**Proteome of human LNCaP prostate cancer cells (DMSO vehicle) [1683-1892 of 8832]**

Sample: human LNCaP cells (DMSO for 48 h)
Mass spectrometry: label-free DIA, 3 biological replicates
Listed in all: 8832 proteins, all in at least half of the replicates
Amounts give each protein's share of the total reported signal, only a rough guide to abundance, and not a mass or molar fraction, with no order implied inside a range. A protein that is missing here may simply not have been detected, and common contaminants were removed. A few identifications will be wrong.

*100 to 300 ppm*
{"Gene name": "ABCB6", "Protein name": "ATP-binding cassette sub-family B member 6"}
{"Gene name": "ABHD12", "Protein name": "Lysophosphatidylserine lipase ABHD12"}
{"Gene name": "ACBD3", "Protein name": "Golgi resident protein GCP60"}
{"Gene name": "ACOT7", "Protein name": "Cytosolic acyl coenzyme A thioester hydrolase"}
{"Gene name": "AGA", "Protein name": "N(4)-(beta-N-acetylglucosaminyl)-L-asparaginase"}
{"Gene name": "ARL2", "Protein name": "ADP-ribosylation factor-like protein 2"}
{"Gene name": "ARL8B", "Protein name": "ADP-ribosylation factor-like protein 8B"}
{"Gene name": "ARPC5", "Protein name": "Actin-related protein 2/3 complex subunit 5"}
{"Gene name": "ARRB1", "Protein name": "Beta-arrestin-1"}
{"Gene name": "ATP13A1", "Protein name": "Endoplasmic reticulum transmembrane helix translocase"}
{"Gene name": "ATP6V1E1", "Protein name": "V-type proton ATPase subunit E 1"}
{"Gene name": "BTAF1", "Protein name": "TATA-binding protein-associated factor 172"}
{"Gene name": "CDIPT", "Protein name": "CDP-diacylglycerol--inositol 3-phosphatidyltransferase"}
{"Gene name": "CHPT1", "Protein name": "Cholinephosphotransferase 1"}
{"Gene name": "CLIC4", "Protein name": "Chloride intracellular channel protein 4"}
{"Gene name": "CMC2", "Protein name": "COX assembly mitochondrial protein 2 homolog"}
{"Gene name": "COA6", "Protein name": "Cytochrome c oxidase assembly factor 6 homolog"}
{"Gene name": "COPE", "Protein name": "Coatomer subunit epsilon"}
{"Gene name": "COQ8A", "Protein name": "Atypical kinase COQ8A, mitochondrial"}
{"Gene name": "COX20", "Protein name": "Cytochrome c oxidase assembly protein COX20, mitochondrial"}
{"Gene name": "CRELD2", "Protein name": "Protein disulfide isomerase CRELD2"}
{"Gene name": "CTNNBL1", "Protein name": "Beta-catenin-like protein 1"}
{"Gene name": "DCK", "Protein name": "Deoxycytidine kinase"}
{"Gene name": "DCTN3", "Protein name": "Dynactin subunit 3"}
{"Gene name": "DCUN1D1", "Protein name": "DCN1-like protein 1"}
{"Gene name": "DDX28", "Protein name": "Probable ATP-dependent RNA helicase DDX28"}
{"Gene name": "DERPC", "Protein name": "Decreased expression in renal and prostate cancer protein"}
{"Gene name": "DHRS7B", "Protein name": "Dehydrogenase/reductase SDR family member 7B"}
{"Gene name": "DHX36", "Protein name": "ATP-dependent DNA/RNA helicase DHX36"}
{"Gene name": "DIAPH1", "Protein name": "Protein diaphanous homolog 1"}
{"Gene name": "DIDO1", "Protein name": "Death-inducer obliterator 1"}
{"Gene name": "DNAJC7", "Protein name": "DnaJ homolog subfamily C member 7"}
{"Gene name": "DPY30", "Protein name": "Protein dpy-30 homolog"}
{"Gene name": "DUSP23", "Protein name": "Dual specificity protein phosphatase 23"}
{"Gene name": "DYNLRB1", "Protein name": "Dynein light chain roadblock-type 1"}
{"Gene name": "EIF3J", "Protein name": "Eukaryotic translation initiation factor 3 subunit J"}
{"Gene name": "ELAC2", "Protein name": "Zinc phosphodiesterase ELAC protein 2"}
{"Gene name": "EMC1", "Protein name": "ER membrane protein complex subunit 1"}
{"Gene name": "EMC3", "Protein name": "ER membrane protein complex subunit 3"}
{"Gene name": "EMD", "Protein name": "Emerin"}
{"Gene name": "ENPP4", "Protein name": "Bis(5'-adenosyl)-triphosphatase ENPP4"}
{"Gene name": "ENSA", "Protein name": "Alpha-endosulfine"}
{"Gene name": "EPN1", "Protein name": "Epsin-1"}
{"Gene name": "ERMP1", "Protein name": "Endoplasmic reticulum metallopeptidase 1"}
{"Gene name": "EZR", "Protein name": "Ezrin"}
{"Gene name": "FAM120A", "Protein name": "Constitutive coactivator of PPAR-gamma-like protein 1"}
{"Gene name": "FXR1", "Protein name": "RNA-binding protein FXR1"}
{"Gene name": "FYTTD1", "Protein name": "UAP56-interacting factor"}
{"Gene name": "GAPVD1", "Protein name": "GTPase-activating protein and VPS9 domain-containing protein 1"}
{"Gene name": "GCDH", "Protein name": "Glutaryl-CoA dehydrogenase, mitochondrial"}
{"Gene name": "GLB1", "Protein name": "Beta-galactosidase"}
{"Gene name": "GOLGA2", "Protein name": "Golgin subfamily A member 2"}
{"Gene name": "GPAA1", "Protein name": "GPI-anchor transamidase component GPAA1"}
{"Gene name": "GTF2E1", "Protein name": "General transcription factor IIE subunit 1"}
{"Gene name": "GTF2F1", "Protein name": "General transcription factor IIF subunit 1"}
{"Gene name": "GYG1", "Protein name": "Glycogenin-1"}
{"Gene name": "HEMK2", "Protein name": "Methyltransferase HEMK2"}
{"Gene name": "HMGCS1", "Protein name": "Hydroxymethylglutaryl-CoA synthase, cytoplasmic"}
{"Gene name": "HPRT1", "Protein name": "Hypoxanthine-guanine phosphoribosyltransferase"}
{"Gene name": "HSD17B7", "Protein name": "3-keto-steroid reductase/17-beta-hydroxysteroid dehydrogenase 7"}
{"Gene name": "HSD17B8", "Protein name": "(3R)-3-hydroxyacyl-CoA dehydrogenase"}
{"Gene name": "IRF6", "Protein name": "Interferon regulatory factor 6"}
{"Gene name": "ISYNA1", "Protein name": "Inositol-3-phosphate synthase 1"}
{"Gene name": "ITGA6", "Protein name": "Integrin alpha-6"}
{"Gene name": "KDM1A", "Protein name": "Lysine-specific histone demethylase 1A"}
{"Gene name": "KIFBP", "Protein name": "KIF-binding protein"}
{"Gene name": "LIG3", "Protein name": "DNA ligase 3"}
{"Gene name": "LPCAT1", "Protein name": "Lysophosphatidylcholine acyltransferase 1"}
{"Gene name": "LPCAT3", "Protein name": "Lysophospholipid acyltransferase 5"}
{"Gene name": "LSM6", "Protein name": "U6 snRNA-associated Sm-like protein LSm6"}
{"Gene name": "MAGEA3", "Protein name": "Melanoma-associated antigen 3"}
{"Gene name": "MAP1B", "Protein name": "Microtubule-associated protein 1B"}
{"Gene name": "MAP2", "Protein name": "Microtubule-associated protein 2"}
{"Gene name": "MAP2K1", "Protein name": "Dual specificity mitogen-activated protein kinase kinase 1"}
{"Gene name": "MARCHF5", "Protein name": "E3 ubiquitin-protein ligase MARCHF5"}
{"Gene name": "MESD", "Protein name": "LRP chaperone MESD"}
{"Gene name": "MIF", "Protein name": "Macrophage migration inhibitory factor"}
{"Gene name": "MIPEP", "Protein name": "Mitochondrial intermediate peptidase"}
{"Gene name": "MPST", "Protein name": "3-mercaptopyruvate sulfurtransferase"}
{"Gene name": "MRPL16", "Protein name": "Large ribosomal subunit protein uL16m"}
{"Gene name": "MRPL49", "Protein name": "Large ribosomal subunit protein mL49"}
{"Gene name": "MRPL53", "Protein name": "Large ribosomal subunit protein mL53"}
{"Gene name": "MRPL58", "Protein name": "Large ribosomal subunit protein mL62"}
{"Gene name": "MRPS22", "Protein name": "Small ribosomal subunit protein mS22"}
{"Gene name": "MSI2", "Protein name": "RNA-binding protein Musashi homolog 2"}
{"Gene name": "MT2A", "Protein name": "Metallothionein-2"}
{"Gene name": "MTAP", "Protein name": "S-methyl-5'-thioadenosine phosphorylase"}
{"Gene name": "MTX1", "Protein name": "Metaxin-1"}
{"Gene name": "MYEF2", "Protein name": "Myelin expression factor 2"}
{"Gene name": "NAA50", "Protein name": "N-alpha-acetyltransferase 50"}
{"Gene name": "NAGLU", "Protein name": "Alpha-N-acetylglucosaminidase"}
{"Gene name": "NARS2", "Protein name": "Asparaginyl-tRNA synthetase"}
{"Gene name": "NASP", "Protein name": "Nuclear autoantigenic sperm protein"}
{"Gene name": "NAT10", "Protein name": "RNA cytidine acetyltransferase"}
{"Gene name": "NCLN", "Protein name": "BOS complex subunit NCLN"}
{"Gene name": "NDUFAF3", "Protein name": "NADH dehydrogenase [ubiquinone] 1 alpha subcomplex assembly factor 3"}
{"Gene name": "NDUFS4", "Protein name": "NADH dehydrogenase [ubiquinone] iron-sulfur protein 4, mitochondrial"}
{"Gene name": "NECAP1", "Protein name": "Adaptin ear-binding coat-associated protein 1"}
{"Gene name": "NELFE", "Protein name": "Negative elongation factor E"}
{"Gene name": "NFKB1", "Protein name": "Nuclear factor NF-kappa-B p105 subunit"}
{"Gene name": "NIFK", "Protein name": "MKI67 FHA domain-interacting nucleolar phosphoprotein"}
{"Gene name": "NME3", "Protein name": "Nucleoside diphosphate kinase 3"}
{"Gene name": "NMRAL1", "Protein name": "NmrA-like family domain-containing protein 1"}
{"Gene name": "NSFL1C", "Protein name": "NSFL1 cofactor p47"}
{"Gene name": "NUDT16", "Protein name": "U8 snoRNA-decapping enzyme"}
{"Gene name": "NUP153", "Protein name": "Nuclear pore complex protein Nup153"}
{"Gene name": "NUP160", "Protein name": "Nuclear pore complex protein Nup160"}
{"Gene name": "NUP188", "Protein name": "Nucleoporin NUP188"}
{"Gene name": "NUP214", "Protein name": "Nuclear pore complex protein Nup214"}
{"Gene name": "NUP50", "Protein name": "Nuclear pore complex protein Nup50"}
{"Gene name": "NUP62", "Protein name": "Nuclear pore glycoprotein p62"}
{"Gene name": "NUP98", "Protein name": "Nuclear pore complex protein Nup98-Nup96"}
{"Gene name": "OXSR1", "Protein name": "Serine/threonine-protein kinase OSR1"}
{"Gene name": "PACSIN2", "Protein name": "Protein kinase C and casein kinase substrate in neurons protein 2"}
{"Gene name": "PARG", "Protein name": "Poly(ADP-ribose) glycohydrolase"}
{"Gene name": "PC", "Protein name": "Pyruvate carboxylase, mitochondrial"}
{"Gene name": "PCMT1", "Protein name": "Protein-L-isoaspartate(D-aspartate) O-methyltransferase"}
{"Gene name": "PDIA5", "Protein name": "Protein disulfide-isomerase A5"}
{"Gene name": "PDK1", "Protein name": "[Pyruvate dehydrogenase (acetyl-transferring)] kinase isozyme 1, mitochondrial"}
{"Gene name": "PDS5A", "Protein name": "Sister chromatid cohesion protein PDS5 homolog A"}
{"Gene name": "PELO", "Protein name": "Protein pelota homolog"}
{"Gene name": "PFKFB2", "Protein name": "6-phosphofructo-2-kinase/fructose-2,6-bisphosphatase 2"}
{"Gene name": "PIGK", "Protein name": "GPI-anchor transamidase"}
{"Gene name": "PKN1", "Protein name": "Serine/threonine-protein kinase N1"}
{"Gene name": "PLBD2", "Protein name": "Putative phospholipase B-like 2"}
{"Gene name": "PLD3", "Protein name": "5'-3' exonuclease PLD3"}
{"Gene name": "PLS3", "Protein name": "Plastin-3"}
{"Gene name": "PMPCA", "Protein name": "Mitochondrial-processing peptidase subunit alpha"}
{"Gene name": "POLD1", "Protein name": "DNA polymerase delta catalytic subunit"}
{"Gene name": "POLDIP3", "Protein name": "Polymerase delta-interacting protein 3"}
{"Gene name": "POLR1D", "Protein name": "DNA-directed RNA polymerases I and III subunit RPAC2"}
{"Gene name": "POLR1G", "Protein name": "DNA-directed RNA polymerase I subunit RPA34"}
{"Gene name": "POLR2J/POLR2J3", "Protein name": "DNA-directed RNA polymerase II subunit RPB11-a"}
{"Gene name": "PPM1B", "Protein name": "Protein phosphatase 1B"}
{"Gene name": "PPP4R1", "Protein name": "Serine/threonine-protein phosphatase 4 regulatory subunit 1"}
{"Gene name": "PRKACA", "Protein name": "cAMP-dependent protein kinase catalytic subunit alpha"}
{"Gene name": "PSMG3", "Protein name": "Proteasome assembly chaperone 3"}
{"Gene name": "PTPN11", "Protein name": "Tyrosine-protein phosphatase non-receptor type 11"}
{"Gene name": "PTPN6", "Protein name": "Tyrosine-protein phosphatase non-receptor type 6"}
{"Gene name": "PTPRF", "Protein name": "Receptor-type tyrosine-protein phosphatase F"}
{"Gene name": "PUM3", "Protein name": "Pumilio homolog 3"}
{"Gene name": "QRICH1", "Protein name": "Transcriptional regulator QRICH1"}
{"Gene name": "RAB1A", "Protein name": "Ras-related protein Rab-1A"}
{"Gene name": "RAB21", "Protein name": "Ras-related protein Rab-21"}
{"Gene name": "RBM12B", "Protein name": "RNA-binding protein 12B"}
{"Gene name": "RBM25", "Protein name": "RNA-binding protein 25"}
{"Gene name": "RBM8A", "Protein name": "RNA-binding protein 8A"}
{"Gene name": "RBX1", "Protein name": "E3 ubiquitin-protein ligase RBX1"}
{"Gene name": "RCN2", "Protein name": "Reticulocalbin-2"}
{"Gene name": "RFC1", "Protein name": "Replication factor C subunit 1"}
{"Gene name": "RHOB", "Protein name": "Rho-related GTP-binding protein RhoB"}
{"Gene name": "RIDA", "Protein name": "2-iminobutanoate/2-iminopropanoate deaminase"}
{"Gene name": "RNPS1", "Protein name": "RNA-binding protein with serine-rich domain 1"}
{"Gene name": "RPA2", "Protein name": "Replication protein A 32 kDa subunit"}
{"Gene name": "RPS6KA1", "Protein name": "Ribosomal protein S6 kinase alpha-1"}
{"Gene name": "RRP1", "Protein name": "Ribosomal RNA processing protein 1 homolog A"}
{"Gene name": "RRP9", "Protein name": "U3 small nucleolar RNA-interacting protein 2"}
{"Gene name": "RSU1", "Protein name": "Ras suppressor protein 1"}
{"Gene name": "SAP18", "Protein name": "Histone deacetylase complex subunit SAP18"}
{"Gene name": "SCARB1", "Protein name": "Scavenger receptor class B member 1"}
{"Gene name": "SCPEP1", "Protein name": "Retinoid-inducible serine carboxypeptidase"}
{"Gene name": "SCYL2", "Protein name": "SCY1-like protein 2"}
{"Gene name": "SDF4", "Protein name": "45 kDa calcium-binding protein"}
{"Gene name": "SEC13", "Protein name": "Protein SEC13 homolog"}
{"Gene name": "SETD7", "Protein name": "Histone-lysine N-methyltransferase SETD7"}
{"Gene name": "SF3B4", "Protein name": "Splicing factor 3B subunit 4"}
{"Gene name": "SKP1", "Protein name": "S-phase kinase-associated protein 1"}
{"Gene name": "SLC4A7", "Protein name": "Sodium bicarbonate cotransporter 3"}
{"Gene name": "SMAD2", "Protein name": "Mothers against decapentaplegic homolog 2"}
{"Gene name": "SMS", "Protein name": "Spermine synthase"}
{"Gene name": "SNRPA", "Protein name": "U1 small nuclear ribonucleoprotein A"}
{"Gene name": "SNRPC", "Protein name": "U1 small nuclear ribonucleoprotein C"}
{"Gene name": "SNW1", "Protein name": "SNW domain-containing protein 1"}
{"Gene name": "SON", "Protein name": "Protein SON"}
{"Gene name": "SPTAN1", "Protein name": "Spectrin alpha chain, non-erythrocytic 1"}
{"Gene name": "SPTBN1", "Protein name": "Spectrin beta chain, non-erythrocytic 1"}
{"Gene name": "SRXN1", "Protein name": "Sulfiredoxin-1"}
{"Gene name": "SSR3", "Protein name": "Translocon-associated protein subunit gamma"}
{"Gene name": "STAM", "Protein name": "Signal transducing adapter molecule 1"}
{"Gene name": "STAMBP", "Protein name": "STAM-binding protein"}
{"Gene name": "STAU1", "Protein name": "Double-stranded RNA-binding protein Staufen homolog 1"}
{"Gene name": "STT3B", "Protein name": "Dolichyl-diphosphooligosaccharide--protein glycosyltransferase subunit STT3B"}
{"Gene name": "SUPT5H", "Protein name": "Transcription elongation factor SPT5"}
{"Gene name": "TBL2", "Protein name": "Transducin beta-like protein 2"}
{"Gene name": "TCEAL4", "Protein name": "Transcription elongation factor A protein-like 4"}
{"Gene name": "THEM4", "Protein name": "Acyl-coenzyme A thioesterase THEM4"}
{"Gene name": "TK1", "Protein name": "Thymidine kinase, cytosolic"}
{"Gene name": "TMEM214", "Protein name": "Transmembrane protein 214"}
{"Gene name": "TNKS1BP1", "Protein name": "182 kDa tankyrase-1-binding protein"}
{"Gene name": "TRAPPC3", "Protein name": "Trafficking protein particle complex subunit 3"}
{"Gene name": "TRIP13", "Protein name": "Pachytene checkpoint protein 2 homolog"}
{"Gene name": "TRIR", "Protein name": "Telomerase RNA component interacting RNase"}
{"Gene name": "TRNT1", "Protein name": "CCA tRNA nucleotidyltransferase 1, mitochondrial"}
{"Gene name": "TXNDC15", "Protein name": "Thioredoxin domain-containing protein 15"}
{"Gene name": "TYSND1", "Protein name": "Peroxisomal leader peptide-processing protease"}
{"Gene name": "UBE2E1", "Protein name": "Ubiquitin-conjugating enzyme E2 E1"}
{"Gene name": "UBE4A", "Protein name": "Ubiquitin conjugation factor E4 A"}
{"Gene name": "UBL4A", "Protein name": "Ubiquitin-like protein 4A"}
{"Gene name": "UBR4", "Protein name": "E3 ubiquitin-protein ligase UBR4"}
{"Gene name": "UQCRH", "Protein name": "Cytochrome b-c1 complex subunit 6, mitochondrial"}
{"Gene name": "UTP4", "Protein name": "U3 small nucleolar RNA-associated protein 4 homolog"}
{"Gene name": "VPS51", "Protein name": "Vacuolar protein sorting-associated protein 51 homolog"}
{"Gene name": "WDR55", "Protein name": "WD repeat-containing protein 55"}
{"Gene name": "XPNPEP3", "Protein name": "Xaa-Pro aminopeptidase 3"}
{"Gene name": "XRCC1", "Protein name": "DNA repair protein XRCC1"}
{"Gene name": "YTHDF2", "Protein name": "YTH domain-containing family protein 2"}
{"Gene name": "ZC3H15", "Protein name": "Zinc finger CCCH domain-containing protein 15"}
{"Gene name": "ZC3HAV1", "Protein name": "Zinc finger CCCH-type antiviral protein 1"}
{"Gene name": "ZFPL1", "Protein name": "Zinc finger protein-like 1"}
{"Gene name": "ZNG1B", "Protein name": "Zinc-regulated GTPase metalloprotein activator 1B"}